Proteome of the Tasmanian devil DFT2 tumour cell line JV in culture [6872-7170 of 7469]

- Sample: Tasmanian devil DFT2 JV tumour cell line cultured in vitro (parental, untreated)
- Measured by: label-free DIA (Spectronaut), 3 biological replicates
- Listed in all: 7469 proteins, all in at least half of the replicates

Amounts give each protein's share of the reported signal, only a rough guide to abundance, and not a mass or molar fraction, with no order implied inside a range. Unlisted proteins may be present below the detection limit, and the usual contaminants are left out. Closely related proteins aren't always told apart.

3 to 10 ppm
symbol	accession	protein_name
A0A7N4NUW8	A0A7N4NUW8	FA complementation group F
A0A7N4P7D0	A0A7N4P7D0	Actin-related protein 2/3 complex subunit
A0A7N4PAK2	A0A7N4PAK2	RecF/RecN/SMC N-terminal domain-containing protein
ADAMTS14	G3VJA9	ADAM metallopeptidase with thrombospondin type 1 motif 14
ADAMTS17	G3WYZ8	ADAM metallopeptidase with thrombospondin type 1 motif 17
ADCY9	G3WH44	Adenylate cyclase 9
AFG1L	A0A7N4P897	AFG1 like ATPase
AHR	A0A7N4P313	Aryl hydrocarbon receptor
ALG6	A0A7N4NPV0	Alpha-1,3-glucosyltransferase
ALKBH1	G3WZB3	AlkB homolog 1, histone H2A dioxygenase
ALKBH8	A0A7N4PBX3	Alkylated DNA repair protein alkB homolog 8
ANKIB1	G3X3P6	RBR-type E3 ubiquitin transferase
AP4E1	A0A7N4NQ82	Adaptor related protein complex 4 subunit epsilon 1
APOE	G3VE56	Apolipoprotein E
ARHGAP26	A0A7N4PYR5	Rho GTPase-activating protein 26
ATF2	G3WBH9	Cyclic AMP-dependent transcription factor ATF-2
ATP2B4	A0A7N4PAB5	Calcium-transporting ATPase
ATP9A	A0A7N4V3Z9	Phospholipid-transporting ATPase
BBS7	G3W779	Bardet-Biedl syndrome 7 protein homolog
BICC1	G3WD46	BicC family RNA binding protein 1
BRD9	G3W5S9	Bromodomain containing 9
C5H12orf57	A0A7N4PK16	Protein C10
C6H11orf58	G3W1R5	Small acidic protein
CARD6	A0A7N4PS93	CARD domain-containing protein
CCDC186	A0A7N4V6E4	Coiled-coil domain containing 186
CDT1	G3VBI4	Chromatin licensing and DNA replication factor 1
CIB1	G3WC54	Calcium and integrin binding 1
CIBAR1	A0A7N4NYU6	CBY1 interacting BAR domain containing 1
CLN3	G3WE41	Battenin
CMTR2	A0A7N4NFJ6	Cap-specific mRNA (nucleoside-2'-O-)-methyltransferase 2
CRTC3	G3W0W4	CREB regulated transcription coactivator 3
CSF1	A0A7N4Q1H4	Macrophage colony-stimulating factor 1
CUL9	G3WHW2	Cullin 9
DACH1	A0A7N4UXN6	Dachshund family transcription factor 1
DAGLA	A0A7N4PFZ2	sn-1-specific diacylglycerol lipase
DDHD1	A0A7N4NM38	DDHD domain containing 1
DET1	G3VBU4	DET1 partner of COP1 E3 ubiquitin ligase
DOCK10	G3X2A3	Dedicator of cytokinesis 10
DOP1A	G3WTC8	DOP1 leucine zipper like protein A
DOP1B	A0A7N4NJE9	Dopey N-terminal domain-containing protein
DTNBP1	A0A7N4P2J5	Dystrobrevin binding protein 1
DUSP14	G3WKG5	Dual specificity phosphatase 14
EAF1	G3VWN4	ELL associated factor 1
ECT2	G3W8U5	Epithelial cell transforming 2
FAAH	A0A7N4PZH6	fatty acid amide hydrolase
FAM118A	A0A7N4P8Y8	Family with sequence similarity 118 member A
FAM76A	A0A7N4NWG7	Family with sequence similarity 76 member A
G3VI35	G3VI35	Annexin
GALNT11	A0A7N4NL52	Polypeptide N-acetylgalactosaminyltransferase
GPATCH1	G3WTW2	G-patch domain containing 1
HAUS8	G3W4Y3	HAUS augmin-like complex subunit 8
HOOK2	G3WSN5	Hook microtubule tethering protein 2
HPS1	G3WVU2	HPS1 biogenesis of lysosomal organelles complex 3 subunit 1
ID4	A0A7N4P629	Inhibitor of DNA binding 4, HLH protein
IFI35	G3WF84	NID domain-containing protein
IFT80	G3WY56	Intraflagellar transport 80
IFT88	A0A7N4PD19	Intraflagellar transport 88
ITPKB	A0A7N4P3K9	Kinase
ITPRIPL1	A0A7N4NNX2	ITPRIP like 1
ITPRIPL2	A0A7N4NR71	ITPRIP like 2
LCOR	A0A7N4PYG1	Ligand dependent nuclear receptor corepressor
LIN54	A0A7N4PDS5	Lin-54 DREAM MuvB core complex component
LIN9	G3W3C2	Lin-9 DREAM MuvB core complex component
LOC100920817	A0A7N4V729	C2H2-type domain-containing protein
LOC100923299	A0A7N4PYT6	Methyl-CpG binding domain protein 1
LOC100928819	A0A7N4P2U7	Grh/CP2 DB domain-containing protein
LOC116419472	A0A7N4NW14	Uncharacterized protein
LPIN2	G3VZS7	phosphatidate phosphatase
MAP3K1	G3WBL4	Mitogen-activated protein kinase kinase kinase 1
MECOM	A0A7N4NM70	MDS1 and EVI1 complex locus
MIS18BP1	A0A7N4NRQ2	SANTA domain-containing protein
MSANTD2	A0A7N4PKK1	Myb/SANT DNA binding domain containing 2
MTRF1L	A0A7N4UX32	Mitochondrial translation release factor 1 like
MYH11	G3VZB8	Myosin heavy chain 11
NCKAP5L	G3WAD1	NCK associated protein 5 like
NDOR1	G3W458	NADPH-dependent diflavin oxidoreductase 1
NHSL3	A0A7N4PI04	NHS like 3
NIPSNAP3A	A0A7N4NZ52	NIPSNAP domain-containing protein
NR4A2	G3WIH0	Nuclear receptor subfamily 4 group A member 2
NUDT1	A0A7N4PIH3	Oxidized purine nucleoside triphosphate hydrolase
OBI1	A0A7N4P0B8	ORC ubiquitin ligase 1
ODF2	A0A7N4PCJ3	Outer dense fiber of sperm tails 2
OSBPL7	A0A7N4V0N5	Oxysterol-binding protein
PDP2	A0A7N4PQB5	Pyruvate dehydrogenase phosphatase catalytic subunit 2
PIAS1	A0A7N4UZF2	Protein inhibitor of activated STAT 1
PIK3C2B	A0A7N4PAE5	Phosphatidylinositol-4-phosphate 3-kinase catalytic subunit type 2 beta
PLCE1	G3WR18	Phosphoinositide phospholipase C
PLEKHH3	G3WKU3	Pleckstrin homology, MyTH4 and FERM domain containing H3
PLEKHO1	A0A7N4PIX8	Pleckstrin homology domain containing O1
PLXNA4	G3WT00	Plexin A4
POT1	A0A7N4PW67	Protection of telomeres protein 1
PPIP5K1	A0A7N4PX24	Inositol hexakisphosphate and diphosphoinositol-pentakisphosphate kinase
PPP3CC	A0A7N4NPH4	Serine/threonine-protein phosphatase
PRDM10	A0A7N4V7H3	PR domain zinc finger protein 10
PRDM16	A0A7N4UYM2	PR/SET domain 16
PRDM2	G3WNW5	PR/SET domain 2
PRELID2	A0A7N4NVP1	PRELI domain containing 2
PTGS2	G3WUE4	Prostaglandin-endoperoxide synthase 2
PTRH1	A0A7N4PQC7	Peptidyl-tRNA hydrolase 1 homolog
QSOX1	A0A7N4P648	Sulfhydryl oxidase
RAB28	G3W5Q2	RAB28, member RAS oncogene family
RALGDS	G3VZY1	Ral guanine nucleotide dissociation stimulator
RASSF8	G3WGD8	Ras association domain family member 8
RAVER2	G3WNY8	Ribonucleoprotein, PTB binding 2
RGS12	G3VGY1	Regulator of G protein signaling 12
RLF	G3VRM6	RLF zinc finger
RNF114	A0A7N4PQX5	E3 ubiquitin-protein ligase RNF114
RNF130	G3W2V8	RING-type domain-containing protein
RNF213	A0A7N4NY67	Ring finger protein 213
RPAP2	G3W7U3	RNA polymerase II subunit B1 CTD phosphatase RPAP2 homolog
RPUSD2	G3WQU0	RNA pseudouridine synthase domain containing 2
SH3TC1	G3WRN3	SH3 domain and tetratricopeptide repeats 1
SHFL	G3W6B3	Shiftless antiviral inhibitor of ribosomal frameshifting
SIRT1	G3WHH3	Sirtuin 1
SKA3	A0A7N4NNC6	Spindle and kinetochore-associated protein 3
SLC25A26	A0A7N4PZ81	Solute carrier family 25 member 26
SLC35E2B	A0A7N4V0D9	Solute carrier family 35 member E2B
SLC39A7	A0A7N4P7T8	Solute carrier family 39 member 7
SLC5A3	A0A7N4PPN8	Solute carrier family 5 member 3
TAF12	G3W385	Transcription initiation factor TFIID subunit 12
TENT2	A0A7N4V332	Terminal nucleotidyltransferase 2
TSTD2	A0A7N4NV66	Thiosulfate sulfurtransferase like domain containing 2
UBR2	G3W5R8	E3 ubiquitin-protein ligase
UBXN8	G3W3Z0	UBX domain-containing protein
URGCP	G3VSW6	VLIG-type G domain-containing protein
UROS	G3W9V8	uroporphyrinogen-III synthase
VDR	A0A7N4NSH7	Vitamin D3 receptor
WRAP73	A0A7N4V2T1	WD repeat containing, antisense to TP73
WWP2	G3WS45	E3 ubiquitin-protein ligase
XPA	G3WTQ3	XPA, DNA damage recognition and repair factor
ZDHHC21	A0A7N4PQY8	Palmitoyltransferase
ZFYVE26	A0A7N4PNX1	Zinc finger FYVE domain-containing protein 26
ZNF654	A0A7N4PP57	Zinc finger protein 654
ZNF668	A0A7N4PGD9	Zinc finger protein 668
ZSWIM9	A0A7N4PCG2	SWIM-type domain-containing protein

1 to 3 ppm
symbol	protein_id	protein
ABAT	G3WIN3	4-aminobutyrate aminotransferase, mitochondrial
ACSM3	A0A7N4PLG7	Acyl-CoA synthetase medium chain family member 3
ADCY7	G3X3D6	Adenylate cyclase type 7
ADPRM	G3VJR4	ADP-ribose/CDP-alcohol diphosphatase, manganese dependent
AKAP8	A0A7N4V752	A-kinase anchoring protein 8
ANKRD52	G3VE85	Ankyrin repeat domain 52
ANO8	G3WNW3	Anoctamin
ARHGAP19	A0A7N4PVS2	Rho GTPase activating protein 19
ARHGAP21	A0A7N4V238	Rho GTPase activating protein 21
ARHGAP22	G3WZI6	Rho GTPase activating protein 22
ARMC9	A0A7N4P327	LisH domain-containing protein ARMC9
ATP2B3	G3VTR8	Calcium-transporting ATPase
AUTS2	A0A7N4PFJ6	Activator of transcription and developmental regulator AUTS2
B4GALT3	G3WVH0	Beta-1,4-galactosyltransferase
BEND3	A0A7N4PSY2	BEN domain containing 3
C2	A0A7N4P1C1	Complement C2
C3H3orf33	A0A7N4PUU8	Uncharacterized protein
CA5B	A0A7N4PPS6	Carbonic anhydrase
CACFD1	A0A7N4UX24	Calcium channel flower domain containing 1
CANT1	G3WVH1	Calcium activated nucleotidase 1
CARD19	A0A7N4PQA9	CARD domain-containing protein
CAVIN1	A0A7N4PSG8	Caveolae associated protein 1
CBARP	A0A7N4P293	CACN subunit beta associated regulatory protein
CBX2	A0A7N4P3I2	Chromobox 2
CCDC160	A0A7N4PQG7	Coiled-coil domain containing 160
CCDC88C	A0A7N4NRL4	Coiled-coil domain containing 88C
CCNC	G3WIU9	Cyclin C
CDCA7	A0A7N4PWP2	Cell division cycle associated 7
CDH13	G3W4J2	Cadherin 13
CDK18	G3WR55	Cyclin dependent kinase 18
CENPH	A0A7N4UZG0	Centromere protein H C-terminal domain-containing protein
CENPO	G3VU85	Centromere protein O
CEP290	A0A7N4NY10	Centrosomal protein of 290kDa coiled-coil region domain-containing protein
CHST7	A0A7N4PIY2	Sulfotransferase
CILK1	G3WRZ1	Ciliogenesis associated kinase 1
CTNND2	A0A7N4PUP5	Catenin delta 2
CUEDC2	A0A7N4NY41	CUE domain containing 2
DALRD3	A0A7N4PP86	DALR anticodon binding domain containing 3
DCAKD	G3W899	Dephospho-CoA kinase domain containing
DLG5	G3VS30	Discs large MAGUK scaffold protein 5
DNAJB9	A0A7N4NU73	DnaJ heat shock protein family (Hsp40) member B9
DOCK6	A0A7N4NTZ0	Dedicator of cytokinesis 6
DROSHA	A0A7N4P0V5	Drosha ribonuclease III
E2F4	G3WCQ3	E2F transcription factor 4
ELOVL5	A0A7N4NY58	Elongation of very long chain fatty acids protein 5
EMILIN1	A0A7N4NXQ6	Elastin microfibril interfacer 1
EPAS1	G3WFA1	Endothelial PAS domain protein 1
EZH1	G3WJT8	[histone H3]-lysine(27) N-trimethyltransferase
FAM185A	G3WXX9	Putative adhesin domain-containing protein
FASTKD5	G3VJ83	FAST kinase domains 5
FBXO31	A0A7N4PVU7	F-box protein 31
FGFR1OP2	G3W7M2	FGFR1 oncogene partner 2
FGR	A0A7N4V2S1	Tyrosine-protein kinase
FNIP1	G3VMG9	UDENN FNIP1/2-type domain-containing protein
FOXJ2	G3WXP8	Fork-head domain-containing protein
FOXO1	A0A7N4NXZ9	Forkhead box protein O1
G3WAL7	G3WAL7	Promyelocytic leukemia
GASK1B	G3WRS9	Golgi associated kinase 1B
GHDC	A0A7N4V2Y6	GH3 domain containing
GON4L	G3WEB8	Myb-like domain-containing protein
GPATCH11	A0A7N4PZS0	G patch domain-containing protein 11
GPR155	G3VDV5	G protein-coupled receptor 155
GRIK2	A0A7N4PMS6	Glutamate receptor
GTF3A	G3WX46	General transcription factor IIIA
GUF1	A0A7N4NYT7	GTP binding elongation factor GUF1
HERC3	G3VC87	HECT and RLD domain containing E3 ubiquitin protein ligase 3
HMGA1	A0A7N4PV63	High mobility group AT-hook 1
JMJD7	G3VVX4	Jumonji domain containing 7
KANSL3	G3X0L2	KANL3/Tex30 alpha/beta hydrolase-like domain-containing protein
KATNBL1	A0A7N4NG15	Katanin regulatory subunit B1 like 1
KLHL18	A0A7N4PGM7	Kelch like family member 18
KLHL20	A0A7N4V4V8	Kelch like family member 20
KRIT1	A0A7N4NS27	KRIT1 ankyrin repeat containing
LOC100913481	A0A7N4PB35	Mitochondrial inner membrane protease subunit
LOC100914848	G3W293	AIG1-type G domain-containing protein
LOC100916273	G3VSS0	Ig-like domain-containing protein
LOC100919403	A0A7N4V2A2	Cytochrome c oxidase copper chaperone COX17
LOC100922483	A0A7N4NVI0	Zinc finger protein 396
LRP2	G3WXR9	LDL receptor related protein 2
LRP6	G3WLX7	Low-density lipoprotein receptor-related protein
LRRC28	A0A7N4PKH3	Leucine rich repeat containing 28
LYSMD2	G3WVM7	LysM domain containing 2
MAGI1	A0A7N4P7S0	Membrane associated guanylate kinase, WW and PDZ domain containing 1
MAP2K5	A0A7N4PXM2	Mitogen-activated protein kinase kinase 5
MASTL	G3W9D7	Microtubule associated serine/threonine kinase like
MCRS1	G3W3N9	Microspherule protein 1
METTL18	G3WBF5	Methyltransferase like 18
MFSD13A	G3X3J3	Major facilitator superfamily domain containing 13A
MIEF1	A0A7N4V3T5	Mitochondrial elongation factor 1
MIGA1	A0A7N4NRS3	Mitoguardin 1
MSL3	A0A7N4NLH4	MSL complex subunit 3
MTERF2	A0A7N4NQY9	Mitochondrial transcription termination factor 2
MTHFD2L	G3WV58	methenyltetrahydrofolate cyclohydrolase
MTMR12	A0A7N4PCD8	Myotubularin related protein 12
MYO19	G3VNT8	Myosin motor domain-containing protein
NEDD4L	G3WUL4	HECT-type E3 ubiquitin transferase
NFAT5	G3WQ57	Nuclear factor of activated T cells 5
NMI	G3X270	N-myc and STAT interactor
NPM2	A0A7N4NT31	Nucleoplasmin core domain-containing protein
NUF2	G3VN05	Kinetochore protein Nuf2 N-terminal domain-containing protein
OTUD7A	A0A7N4P8Y3	ubiquitinyl hydrolase 1
PARVG	A0A7N4V460	Parvin gamma
PCGF6	A0A7N4NSV6	Polycomb group ring finger 6
PDLIM3	A0A7N4PH66	PDZ and LIM domain 3
PDSS1	G3WDJ1	Decaprenyl diphosphate synthase subunit 1
PEX2	G3WJD1	Peroxisome biogenesis factor 2
PHF21A	G3WM66	PHD finger protein 21A
PHKA1	G3W039	Phosphorylase b kinase regulatory subunit
PHLPP1	A0A7N4PZ03	PH domain and leucine rich repeat protein phosphatase 1
PIGM	A0A7N4PSY6	GPI mannosyltransferase 1
PIK3R2	G3W7B7	Phosphoinositide-3-kinase regulatory subunit 2
PLAT	G3WZE4	Plasminogen activator
POGK	G3X114	Pogo transposable element derived with KRAB domain
PPP1R13L	G3VIJ7	Protein phosphatase 1 regulatory subunit 13 like
PPP2R3C	G3VP59	Serine/threonine-protein phosphatase 2A regulatory subunit B'' subunit gamma
PRSS23	A0A7N4UXK1	Serine protease 23
PSD4	G3WDA1	Pleckstrin and Sec7 domain containing 4
PTEN	A0A7N4P3Y4	Phosphatidylinositol 3,4,5-trisphosphate 3-phosphatase and dual-specificity protein phosphatase PTEN
RAB3IP	G3W377	GDP/GTP exchange factor Sec2 N-terminal domain-containing protein
REPIN1	A0A7N4V261	C2H2-type domain-containing protein
RFX5	A0A7N4NN35	Regulatory factor X5
RNF220	A0A7N4PCN7	RING-type domain-containing protein
RNLS	A0A7N4NM65	Renalase, FAD dependent amine oxidase
RUNX1	G3WPP2	Runt-related transcription factor
RXRG	A0A7N4V348	Retinoic acid receptor RXR
SCMH1	G3VZZ1	Scm polycomb group protein homolog 1
SENP2	A0A7N4NYN4	SUMO specific peptidase 2
SH3D19	G3WPZ3	SH3 domain containing 19
SINHCAF	G3VVK1	SIN3-HDAC complex associated factor
SIX3	A0A7N4NJ52	SIX homeobox 3
SLC25A43	G3VQH8	Solute carrier family 25 member 43
SLC25A46	A0A7N4PVC9	Solute carrier family 25 member 46
SLC35B4	G3VVB3	Solute carrier family 35 member B4
SLC39A11	G3WWH3	Solute carrier family 39 member 11
SLC9A3R1	A0A7N4PT53	PDZ domain-containing protein
SNX13	A0A7N4NYW0	Sorting nexin 13
STK31	A0A7N4PA47	Serine/threonine kinase 31
STK36	G3WSE5	Serine/threonine kinase 36
TFAP4	G3WDD2	Transcription factor AP-4
TFEB	A0A7N4NGH4	Transcription factor EB
THADA	A0A7N4NVT2	tRNA (32-2'-O)-methyltransferase regulator THADA
THAP12	A0A7N4NIA0	THAP domain containing 12
TMEM208	A0A7N4NR27	Transmembrane protein 208
TPGS1	A0A7N4NWA5	Tubulin polyglutamylase complex subunit 1
TRAF7	G3WVV7	TNF receptor associated factor 7
TUBGCP5	A0A7N4PAT4	Gamma-tubulin complex component
TXNIP	G3X2Y5	Thioredoxin interacting protein
UBE3B	G3WC70	HECT-type E3 ubiquitin transferase
UBE3D	A0A7N4NJQ7	E3 ubiquitin-protein ligase E3D
UBIAD1	G3WIK0	UbiA prenyltransferase domain-containing protein 1
USH1C	G3WYX6	USH1 protein network component harmonin
USP6NL	A0A7N4UZB7	USP6 N-terminal like
VPS13B	A0A7N4PP46	Vacuolar protein sorting 13 homolog B
WDR6	G3WPA5	Uncharacterized protein
WDR62	G3WAR4	WD repeat domain 62
ZBTB21	A0A7N4P8S8	Zinc finger and BTB domain containing 21
ZC3H6	G3WVY8	Zinc finger CCCH-type containing 6
ZCCHC9	G3WNQ9	Zinc finger CCHC-type containing 9
ZDHHC15	G3W1Y7	Palmitoyltransferase
ZNF516	G3W4T1	Zinc finger protein 516
ZNF592	G3WUT4	Zinc finger protein 592
ZNF644	A0A7N4UYW6	Zinc finger protein 644
ZNF687	A0A7N4NMD9	Zinc finger protein 687
ZNRF2	A0A7N4V2H3	Zinc and ring finger 2